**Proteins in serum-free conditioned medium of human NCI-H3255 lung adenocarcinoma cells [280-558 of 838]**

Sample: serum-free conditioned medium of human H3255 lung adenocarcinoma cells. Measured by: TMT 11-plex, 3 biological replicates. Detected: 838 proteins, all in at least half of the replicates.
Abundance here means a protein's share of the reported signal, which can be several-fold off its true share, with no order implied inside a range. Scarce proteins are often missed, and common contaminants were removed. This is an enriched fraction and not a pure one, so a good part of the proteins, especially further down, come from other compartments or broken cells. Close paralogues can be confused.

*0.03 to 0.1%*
gene_name	name	usual_location
ACO1	Cytoplasmic aconitate hydratase	cytoplasm and cytosol
ACTR2	Actin-related protein 2	cytoplasm and cytoskeleton
ACTR3	Actin-related protein 3	cytoplasm and cytoskeleton
ADAM10	Disintegrin and metalloproteinase domain-containing protein 10	cell membrane and Golgi
ADAM9	Disintegrin and metalloproteinase domain-containing protein 9	cell membrane and secreted
ADGRG6	Adhesion G-protein coupled receptor G6	cell membrane
AHNAK	Neuroblast differentiation-associated protein AHNAK	nucleus
AHSA1	Activator of 90 kDa heat shock protein ATPase homolog 1	cytoplasm and cytosol
AK2	Adenylate kinase 2, mitochondrial	mitochondrion
ALDH1A3	Retinaldehyde dehydrogenase 3	cytoplasm
ALDOC	Fructose-bisphosphate aldolase C	
AMIGO2	Amphoterin-induced protein 2	cell membrane and nucleus
ANXA8	Annexin A8	
APEH	Acylamino-acid-releasing enzyme	cytoplasm
ARCN1	Coatomer subunit delta	cytoplasm and Golgi
ARHGAP1	Rho GTPase-activating protein 1	cytoplasm
ARPC2	Actin-related protein 2/3 complex subunit 2	cytoplasm and cytoskeleton
ARPC3	Actin-related protein 2/3 complex subunit 3	cytoplasm and cytoskeleton
ASL	Argininosuccinate lyase	
ASS1	Argininosuccinate synthase	cytoplasm and cytosol
ATIC	Bifunctional purine biosynthesis protein ATIC	cytoplasm and cytosol
ATP6AP1	V-type proton ATPase subunit S1	endoplasmic reticulum and cytoplasmic vesicle
AZGP1	Zinc-alpha-2-glycoprotein	secreted
B4GALT5	Beta-1,4-galactosyltransferase 5	Golgi
B4GAT1	Beta-1,4-glucuronyltransferase 1	Golgi
BANF1	Barrier-to-autointegration factor	nucleus and chromosome
BCAM	Basal cell adhesion molecule	cell membrane
BPNT1	3'(2'),5'-bisphosphate nucleotidase 1	
BSG	Basigin	melanosome and cell membrane
C1R	Complement C1r subcomponent	secreted and cell surface
CAB39	Calcium-binding protein 39	cytoplasm
CACYBP	Calcyclin-binding protein	nucleus and cytoplasm
CAPN2	Calpain-2 catalytic subunit	cytoplasm and cell membrane
CAPRIN1	Caprin-1	cytoplasm and cytoplasmic ribonucleoprotein granule
CBR1	Carbonyl reductase [NADPH] 1	cytoplasm
CBX3	Chromobox protein homolog 3	nucleus
CCT2	T-complex protein 1 subunit beta	cytoplasm
CCT3	T-complex protein 1 subunit gamma	cytoplasm
CCT4	T-complex protein 1 subunit delta	cytoplasm and melanosome
CCT5	T-complex protein 1 subunit epsilon	cytoplasm and cytoskeleton
CCT6A	T-complex protein 1 subunit zeta	cytoplasm
CCT7	T-complex protein 1 subunit eta	cytoplasm
CD151	CD151 antigen	cell membrane
CD46	Membrane cofactor protein	cytoplasmic vesicle and secretory vesicle
CD55	Complement decay-accelerating factor	cell membrane and secreted
CD81	CD81 antigen	cell membrane and basolateral cell membrane
CDH3	Cadherin-3	cell membrane
CFI	Complement factor I	secreted and extracellular space
CLTB	Clathrin light chain B	cytoplasmic vesicle membrane and membrane
CLU	Clusterin	secreted and cytoplasm
CMBL	Carboxymethylenebutenolidase homolog	cytoplasm and cytosol
CNDP2	Cytosolic non-specific dipeptidase	cytoplasm
CNN2	Calponin-2	
COL18A1	Collagen alpha-1(XVIII) chain	secreted and extracellular space
COL1A1	Collagen alpha-1(I) chain	secreted and extracellular space
COL4A2	Collagen alpha-2(IV) chain	secreted and extracellular space
COL6A1	Collagen alpha-1(VI) chain	secreted and extracellular space
COPA	Coatomer subunit alpha	cytoplasm and Golgi
COPS2	COP9 signalosome complex subunit 2	cytoplasm and nucleus
CORO1B	Coronin-1B	cytoplasm and cytoskeleton
CORO1C	Coronin-1C	cell membrane and cell projection
COTL1	Coactosin-like protein	cytoplasm and cytoskeleton
CPA4	Carboxypeptidase A4	secreted
CPVL	Probable serine carboxypeptidase CPVL	
CRABP2	Cellular retinoic acid-binding protein 2	cytoplasm and endoplasmic reticulum
CSRP1	Cysteine and glycine-rich protein 1	nucleus
CST6	Cystatin-M	secreted
CTH	Cystathionine gamma-lyase	cytoplasm
CTHRC1	Collagen triple helix repeat-containing protein 1	secreted and extracellular space
CTNNB1	Catenin beta-1	cytoplasm and nucleus
CTTN	Src substrate cortactin	cytoplasm and cytoskeleton
CX3CL1	Fractalkine	cell membrane and secreted
CYCS	Cytochrome c	mitochondrion
DBI	Acyl-CoA-binding protein	endoplasmic reticulum and Golgi
DBNL	Drebrin-like protein	cytoplasm and cytoskeleton
DCBLD2	Discoidin, CUB and LCCL domain-containing protein 2	membrane
DDX39B	Spliceosome RNA helicase DDX39B	nucleus and cytoplasm
DNAJB11	DnaJ homolog subfamily B member 11	endoplasmic reticulum
DNASE2	Deoxyribonuclease-2-alpha	lysosome
DYNLL2	Dynein light chain 2, cytoplasmic	cytoplasm and cytoskeleton
ECH1	Delta(3,5)-Delta(2,4)-dienoyl-CoA isomerase, mitochondrial	mitochondrion and peroxisome
EDIL3	EGF-like repeat and discoidin I-like domain-containing protein 3	secreted
EEF1D	Elongation factor 1-delta	nucleus
EFNA1	Ephrin-A1	cell membrane and secreted
EFNA5	Ephrin-A5	cell membrane and membrane
EIF3B	Eukaryotic translation initiation factor 3 subunit B	cytoplasm and stress granule
EIF3L	Eukaryotic translation initiation factor 3 subunit L	cytoplasm
EIF3M	Eukaryotic translation initiation factor 3 subunit M	cytoplasm
EIF4B	Eukaryotic translation initiation factor 4B	
EML2	Echinoderm microtubule-associated protein-like 2	cytoplasm and cytoskeleton
EML4	Echinoderm microtubule-associated protein-like 4	cytoplasm and cytoskeleton
EPCAM	Epithelial cell adhesion molecule	lateral cell membrane and cell junction
ERAP1	Endoplasmic reticulum aminopeptidase 1	endoplasmic reticulum
ERH	Enhancer of rudimentary homolog	nucleus
ERO1A	ERO1-like protein alpha	endoplasmic reticulum and Golgi
ERP29	Endoplasmic reticulum resident protein 29	endoplasmic reticulum and melanosome
ETF1	Eukaryotic peptide chain release factor subunit 1	cytoplasm
EXT1	Exostosin-1	Golgi and endoplasmic reticulum
EXT2	Exostosin-2	Golgi and endoplasmic reticulum
EXTL2	Exostosin-like 2	endoplasmic reticulum and secreted
FBN1	Fibrillin-1	secreted and extracellular space
FBP1	Fructose-1,6-bisphosphatase 1	
FDPS	Farnesyl pyrophosphate synthase	cytoplasm
FKBP3	Peptidyl-prolyl cis-trans isomerase FKBP3	nucleus
FLNC	Filamin-C	cytoplasm and membrane
FSCN1	Fascin	cytoplasm and cytosol
FUCA2	Plasma alpha-L-fucosidase	secreted
G3BP1	Ras GTPase-activating protein-binding protein 1	cytoplasm and cytosol
GAA	Lysosomal alpha-glucosidase	lysosome
GALNT5	Polypeptide N-acetylgalactosaminyltransferase 5	Golgi
GALNT6	Polypeptide N-acetylgalactosaminyltransferase 6	Golgi
GARS1	Glycine--tRNA ligase	cytoplasm and cell projection
GAS6	Growth arrest-specific protein 6	secreted
GCLC	Glutamate--cysteine ligase catalytic subunit	
GCNT3	Beta-1,3-galactosyl-O-glycosyl-glycoprotein beta-1,6-N-acetylglucosaminyltransferase 3	Golgi
GDI1	Rab GDP dissociation inhibitor alpha	cytoplasm and Golgi
GPC4	Glypican-4	cell membrane and secreted
GRN	Progranulin	secreted and lysosome
GSTO1	Glutathione S-transferase omega-1	cytoplasm and cytosol
H1-4	Histone H1.4	nucleus and chromosome
H1-5	Histone H1.5	nucleus and chromosome
H2BC18	Histone H2B type 2-F	nucleus and chromosome
H3-7	Histone H3-7	nucleus and chromosome
HARS1	Histidine--tRNA ligase, cytoplasmic	cytoplasm
HDGF	Hepatoma-derived growth factor	nucleus and cytoplasm
HEBP2	Heme-binding protein 2	cytoplasm and mitochondrion
HLA-A	HLA class I histocompatibility antigen, A alpha chain	cell membrane and endoplasmic reticulum
HMGB3	High mobility group protein B3	nucleus and chromosome
HNRNPAB	Heterogeneous nuclear ribonucleoprotein A/B	nucleus and cytoplasm
HNRNPF	Heterogeneous nuclear ribonucleoprotein F	nucleus and nucleoplasm
HNRNPL	Heterogeneous nuclear ribonucleoprotein L	nucleus and nucleoplasm
HNRNPR	Heterogeneous nuclear ribonucleoprotein R	nucleus and microsome
HNRNPU	Heterogeneous nuclear ribonucleoprotein U	nucleus and chromosome
HPRT1	Hypoxanthine-guanine phosphoribosyltransferase	cytoplasm
HSPA9	Stress-70 protein, mitochondrial	mitochondrion and nucleus
HSPD1	60 kDa heat shock protein, mitochondrial	mitochondrion
HSPE1	10 kDa heat shock protein, mitochondrial	mitochondrion
HSPH1	Heat shock protein 105 kDa	cytoplasm
HTRA1	Serine protease HTRA1	cell membrane and secreted
ICAM1	Intercellular adhesion molecule 1	membrane
IDS	Iduronate 2-sulfatase	lysosome
IGFBP4	Insulin-like growth factor-binding protein 4	secreted
IGFBP6	Insulin-like growth factor-binding protein 6	secreted
IGLL5	Immunoglobulin lambda-like polypeptide 5	secreted
ILF2	Interleukin enhancer-binding factor 2	nucleus and nucleolus
IPO5	Importin-5	cytoplasm and nucleus
ITGA2	Integrin alpha-2	membrane
ITGA3	Integrin alpha-3	cell membrane and cell projection
ITGB4	Integrin beta-4	cell membrane and cell junction
LAMB3	Laminin subunit beta-3	secreted and extracellular space
LASP1	LIM and SH3 domain protein 1	cytoplasm and cell cortex
LDLR	Low-density lipoprotein receptor	cell membrane and membrane
LMAN2	Vesicular integral-membrane protein VIP36	endoplasmic reticulum and Golgi
LMNB1	Lamin-B1	nucleus
LRG1	Leucine-rich alpha-2-glycoprotein	secreted
LSR	Lipolysis-stimulated lipoprotein receptor	cell membrane and cell junction
LUM	Lumican	secreted and extracellular space
MAN1A1	Mannosyl-oligosaccharide 1,2-alpha-mannosidase IA	Golgi
MAN2B1	Lysosomal alpha-mannosidase	lysosome
MAP4	Microtubule-associated protein 4	cytoplasm and cytoskeleton
MAT2A	S-adenosylmethionine synthase isoform type-2	
MFGE8	Lactadherin	membrane and secreted
MGAT1	Alpha-1,3-mannosyl-glycoprotein 2-beta-N-acetylglucosaminyltransferase	Golgi and cytoplasm
MINPP1	Multiple inositol polyphosphate phosphatase 1	endoplasmic reticulum and secreted
MT1X	Metallothionein-1X	
MVP	Major vault protein	cytoplasm and nucleus
MYL12B	Myosin regulatory light chain 12B	
NAGLU	Alpha-N-acetylglucosaminidase	lysosome
NAXE	NAD(P)H-hydrate epimerase	mitochondrion and secreted
NDNF	Protein NDNF	secreted
NECTIN2	Nectin-2	cell membrane
NEO1	Neogenin	cell membrane
NIBAN2	Protein Niban 2	cytoplasm and cytosol
NPNT	Nephronectin	secreted and extracellular space
NSFL1C	NSFL1 cofactor p47	nucleus and Golgi
NT5E	5'-nucleotidase	cell membrane
NTN1	Netrin-1	secreted and cytoplasm
NUCB2	Nucleobindin-2	Golgi and membrane
NUCKS1	Nuclear ubiquitous casein and cyclin-dependent kinase substrate 1	nucleus and chromosome
NUDC	Nuclear migration protein nudC	cytoplasm and cytoskeleton
NUDT5	ADP-sugar pyrophosphatase	nucleus
PAFAH1B2	Platelet-activating factor acetylhydrolase IB subunit alpha2	cytoplasm
PARK7	Parkinson disease protein 7	cell membrane and cytoplasm
PARP1	Poly [ADP-ribose] polymerase 1	chromosome and nucleus
PCBP2	Poly(rC)-binding protein 2	nucleus and cytoplasm
PCDH1	Protocadherin-1	cell junction and cell membrane
PCMT1	Protein-L-isoaspartate(D-aspartate) O-methyltransferase	cytoplasm and cytosol
PDLIM1	PDZ and LIM domain protein 1	cytoplasm and cytoskeleton
PEBP1	Phosphatidylethanolamine-binding protein 1	cytoplasm
PFDN1	Prefoldin subunit 1	
PHGDH	D-3-phosphoglycerate dehydrogenase	
PITPNB	Phosphatidylinositol transfer protein beta isoform	Golgi and endoplasmic reticulum
PLXNB2	Plexin-B2	cell membrane
PPA1	Inorganic pyrophosphatase	cytoplasm
PPIC	Peptidyl-prolyl cis-trans isomerase C	cytoplasm
PPP2R1A	Serine/threonine-protein phosphatase 2A 65 kDa regulatory subunit A alpha isoform	cytoplasm and nucleus
PRKCSH	Glucosidase 2 subunit beta	endoplasmic reticulum
PRMT1	Protein arginine N-methyltransferase 1	nucleus and nucleoplasm
PRPF19	Pre-mRNA-processing factor 19	nucleus and nucleoplasm
PRSS22	Brain-specific serine protease 4	secreted
PRSS8	Prostasin	cell membrane and secreted
PSMA3	Proteasome subunit alpha type-3	cytoplasm and nucleus
PSMA5	Proteasome subunit alpha type-5	cytoplasm and nucleus
PSMB2	Proteasome subunit beta type-2	cytoplasm and nucleus
PSMB4	Proteasome subunit beta type-4	cytoplasm and nucleus
PSMB5	Proteasome subunit beta type-5	cytoplasm and nucleus
PSMB6	Proteasome subunit beta type-6	cytoplasm and nucleus
PSME1	Proteasome activator complex subunit 1	
PSPH	Phosphoserine phosphatase	cytoplasm and cytosol
PTGFRN	Prostaglandin F2 receptor negative regulator	endoplasmic reticulum and Golgi
PTPRZ1	Receptor-type tyrosine-protein phosphatase zeta	cell membrane and secreted
PYGB	Glycogen phosphorylase, brain form	
QSOX2	Sulfhydryl oxidase 2	membrane and secreted
RAB1A	Ras-related protein Rab-1A	Golgi and endoplasmic reticulum
RANBP1	Ran-specific GTPase-activating protein	
RBMX	RNA-binding motif protein, X chromosome	nucleus
RNPEP	Aminopeptidase B	secreted
RPL10A	Large ribosomal subunit protein uL1	cytoplasm
RPL22	Large ribosomal subunit protein eL22	cytoplasm
RPS12	Small ribosomal subunit protein eS12	cytoplasm and nucleus
RPS3	Small ribosomal subunit protein uS3	cytoplasm and nucleus
RPSA	Small ribosomal subunit protein uS2	cell membrane and cytoplasm
S100A16	Protein S100-A16	nucleus and nucleolus
SDC1	Syndecan-1	membrane and secreted
SDC4	Syndecan-4	membrane and secreted
SDF4	45 kDa calcium-binding protein	Golgi and cytoplasm
SEMA4B	Semaphorin-4B	membrane
SEMA7A	Semaphorin-7A	cell membrane
SEPTIN2	Septin-2	cytoplasm and cytoskeleton
SEPTIN9	Septin-9	cytoplasm and cytoskeleton
SERBP1	SERPINE1 mRNA-binding protein 1	cytoplasm and nucleus
SERPINB5	Serpin B5	secreted and extracellular space
SERPINB7	Serpin B7	cytoplasm
SERPINE2	Glia-derived nexin	secreted and extracellular space
SERPINH1	Serpin H1	endoplasmic reticulum
SFN	14-3-3 protein sigma	cytoplasm and nucleus
SFPQ	Splicing factor, proline- and glutamine-rich	nucleus and cytoplasm
SKP1	S-phase kinase-associated protein 1	
SMS	Spermine synthase	
SNRPD2	Small nuclear ribonucleoprotein Sm D2	cytoplasm and cytosol
SOD1	Superoxide dismutase [Cu-Zn]	cytoplasm and nucleus
SRSF1	Serine/arginine-rich splicing factor 1	cytoplasm and nucleus
SRSF3	Serine/arginine-rich splicing factor 3	nucleus and cytoplasm
SRSF7	Serine/arginine-rich splicing factor 7	nucleus and cytoplasm
ST14	Suppressor of tumorigenicity 14 protein	membrane
STC2	Stanniocalcin-2	secreted
STMN1	Stathmin	cytoplasm and cytoskeleton
SUMF2	Inactive C-alpha-formylglycine-generating enzyme 2	endoplasmic reticulum
TACSTD2	Tumor-associated calcium signal transducer 2	membrane
TBCA	Tubulin-specific chaperone A	cytoplasm and cytoskeleton
TCOF1	Treacle protein	nucleus and nucleolus
TCP1	T-complex protein 1 subunit alpha	cytoplasm and cytosol
TES	Testin	cytoplasm and cell junction
TGFB2	Transforming growth factor beta-2 proprotein	secreted and extracellular space
TIMP1	Metalloproteinase inhibitor 1	secreted
TINAGL1	Tubulointerstitial nephritis antigen-like	secreted
TLN1	Talin-1	cell projection and ruffle membrane
TMSB4X	Thymosin beta-4	cytoplasm and cytoskeleton
TPD52	Tumor protein D52	
U2AF2	Splicing factor U2AF 65 kDa subunit	nucleus
UBE2I	SUMO-conjugating enzyme UBC9	nucleus and cytoplasm
UBE2N	Ubiquitin-conjugating enzyme E2 N	nucleus and cytoplasm
UBE2V1	Ubiquitin-conjugating enzyme E2 variant 1	nucleus
UCHL1	Ubiquitin carboxyl-terminal hydrolase isozyme L1	cytoplasm and endoplasmic reticulum
UFC1	Ubiquitin-fold modifier-conjugating enzyme 1	
ULBP2	UL16-binding protein 2	cell membrane and endoplasmic reticulum
USP5	Ubiquitin carboxyl-terminal hydrolase 5	cytoplasm and stress granule
VASN	Vasorin	membrane and secreted
VEGFA	Vascular endothelial growth factor A, long form	cytoplasm and nucleus
VPS29	Vacuolar protein sorting-associated protein 29	cytoplasm and membrane
XPO1	Exportin-1	cytoplasm and nucleus
XYLT2	Xylosyltransferase 2	Golgi and secreted
YWHAH	14-3-3 protein eta	

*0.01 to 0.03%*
symbol	protein	usual_location
ADAM15	Disintegrin and metalloproteinase domain-containing protein 15	endomembrane system and cell junction
COCH	Cochlin	secreted and extracellular space
CSE1L	Exportin-2	cytoplasm and nucleus
MIF	Macrophage migration inhibitory factor	secreted and cytoplasm
PPIF	Peptidyl-prolyl cis-trans isomerase F, mitochondrial	mitochondrion
RAD23B	UV excision repair protein RAD23 homolog B	nucleus and cytoplasm